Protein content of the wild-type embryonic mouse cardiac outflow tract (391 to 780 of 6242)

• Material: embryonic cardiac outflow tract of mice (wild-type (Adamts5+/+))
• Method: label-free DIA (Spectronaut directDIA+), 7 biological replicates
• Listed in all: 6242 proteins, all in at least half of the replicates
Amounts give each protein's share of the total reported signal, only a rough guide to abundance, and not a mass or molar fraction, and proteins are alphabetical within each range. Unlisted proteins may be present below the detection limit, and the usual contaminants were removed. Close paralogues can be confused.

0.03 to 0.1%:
• Abracl
• Acads
• Actl6a
• Actr2
• Actr3
• Add1
• Adh5
• Ahsa1
• Ak2
• Apoa1
• Arcn1
• Arf4
• Blmh
• Bzw1
• Cand1
• Cand2
• Cap1
• Capza1
• Cbx3
• Cct7
• Cdc42bpb
• Cdh2
• Cnn1
• Cog5
• Copa
• Copb1
• Copg1
• Cse1l
• Csrp2
• Ctnnd1
• Ctsd
• Dars1
• Ddx17
• Ddx39b
• Decr1
• Dhx9
• Dlat
• Eef1a2
• Eif3a
• Eif3c
• Eif4a3
• Eif4h
• Eif5a
• Erh
• Etfa
• Fabp5
• Fbln1
• Fbln2
• Fbn1
• Fbn2
• Fh
• Fhl1
• Fkbp10
• Fkbp4
• Galk1
• Ganab
• Glod4
• Glrx3
• Glud1
• Grhpr
• Gstp1
• H1-2
• Hadha
• Hint1
• Hk1
• Hnrnpdl
• Hnrnpf
• Igf2
• Igf2bp3
• Immt
• Ipo5
• Itgb1
• Khdrbs1
• Lama4
• Lamb1
• Lasp1
• Lsm3
• Lta4h
• Ltbp4
• Mapk1
• Mapre1
• Marcksl1
• Mcm2
• Mocs3
• Myom1
• Nap1l1
• Nap1l4
• Ndrg2
• Ndufc2
• Ndufv1
• Nipsnap2
• Nudt14
• Pafah1b1
• Pafah1b3
• Park7
• Pdlim1
• Pfkl
• Pfkp
• Pgrmc1
• Postn
• Ppid
• Ppp2r1a
• Prdx3
• Prkar1a
• Prpf19
• Psma1
• Psma3
• Psma5
• Psma7
• Psmb4
• Psmb5
• Psmc2
• Psmc3
• Psmd11
• Psmd2
• Psmd3
• Psme1
• Rab11b
• Rab7a
• Rars1
• Rbbp4
• Rbm3
• Rbp1
• Rpl21
• Rplp1
• Rpn1
• Rpn2
• Rps17
• Rtn3
• Rtn4
• Sec13
• Sec61a1
• Sh3bgrl
• Snd1
• Snrnp70
• Snrpe
• Snrpg
• Snu13
• Srl
• St13
• Stbd1
• Sub1
• Sucla2
• Synpo2l
• Taldo1
• Thrap3
• Tmed10
• Tpm3
• Tpt1
• Tspan14
• Tubb5
• Txndc12
• Ube2l3
• Ugp2
• Upf2
• Usp5
• Vcan
• Vps35

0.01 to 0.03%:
• Aars1
• Abcf2
• Acadvl
• Acot7
• Adnp
• Aifm1
• Aimp1
• Akap12
• Akr1a1
• Aldh1b1
• Aldh2
• Anp32a
• Ap2a1
• Apex1
• Apoa4
• Apoe
• Arglu1
• Arhgap1
• Arpc3
• Arpc5
• Atic
• Atxn10
• Bcam
• Caprin1
• Cavin1
• Cavin2
• Cbr1
• Cdc42
• Cdk1
• Celf1
• Cfl2
• Col18a1
• Col1a2
• Col4a2
• Colgalt1
• Coro1c
• Cotl1
• Cpt1b
• Crip1
• Cspg4
• Ctnnb1
• Ctps1
• Ctsb
• Dad1
• Dbn1
• Ddb1
• Ddx6
• Dek
• Dld
• Dnaja2
• Dpp3
• Dsp
• Echs1
• Edf1
• Eftud2
• Ehd4
• Eif2s2
• Eif2s3x
• Eif3b
• Eif3d
• Eif3g
• Eif3i
• Eif3l
• Eif4b
• Eif4g1
• Eloc
• Eprs1
• Eral1
• Erlin2
• Esd
• Fam162a
• Fbl
• Fermt2
• Ferry3
• Fkbp9
• Flnb
• G3bp1
• Gars1
• Glo1
• Gmfb
• Gmpr
• Gnb1
• Gnb2
• Gps1
• Grb10
• Grpel1
• Gtf2i
• Hadh
• Hdgf
• Hdlbp
• Hnrnpa0
• Hnrnpul2
• Hp1bp3
• Hsd17b10
• Hspb7
• Hyou1
• Iars1
• Igf2bp2
• Ilf2
• Ilf3
• Ilkap
• Impa1
• Itga5
• Kif5b
• Lman2
• Macroh2a1
• Map1b
• Mcam
• Mcm5
• Mcm6
• Mlec
• Mrpl12
• Mtnd1
• Myl9
• Nab2
• Naca
• Nans
• Napa
• Nasp
• Ncam1
• Ndufa10
• Ndufa2
• Ndufa8
• Ndufb5
• Ndufb7
• Ndufs2
• Ndufs3
• Ndufs4
• Ndufs6
• Ndufv2
• Nid1
• Nid2
• Nsfl1c
• Nucb1
• Nudc
• Ola1
• Oxct1
• P4ha1
• Pafah1b2
• Pak2
• Pdap1
• Pdcd5
• Pdlim5
• Pdlim7
• Pfkm
• Pgd
• Phgdh
• Plec
• Ppa1
• Ppic
• Prep
• Psat1
• Psma2
• Psmb2
• Psmc1
• Psmc6
• Psmd1
• Ptgis
• Ptk7
• Ptms
• Qki
• Rab14
• Rab18
• Rab1a
• Rab2a
• Rab31
• Rabl3
• Raly
• Rbm39
• Rbpms
• Rbx1
• Rcc2
• Rer1
• Rnh1
• Rpl34
• Rpl37a
• Rps15
• Rps24
• Rps27l
• Rrm1
• Rsu1
• Sarnp
• Sars1
• Sdhd
• Sec22b
• Sec23a
• Sec31a
• Sec61g
• Septin9
• Sf3b3
• Sgta
• Shmt2
• Skp1
• Slc25a12
• Slc25a13
• Slc8a1
• Slmap
• Snrnp200
• Snrpa
• Spcs2
• Ssb
• Stt3a
• Suclg1
• Supt16h
• Surf4
• Syne3
• Tax1bp3
• Tbca
• Tgfbi
• Timm50
• Tln2
• Tmed9
• Tomm40
• Tpp2
• Tubb6
• Txndc17
• Txnl1
• Ube2i
• Ube2m
• Ugdh
• Uggt1
• Unc45b
• Uqcr10
• Uqcrq
• Usp14
• Vapa
• Vars1
• Vasp
• Vat1
• Wbp4
• Ybx3
• Znf148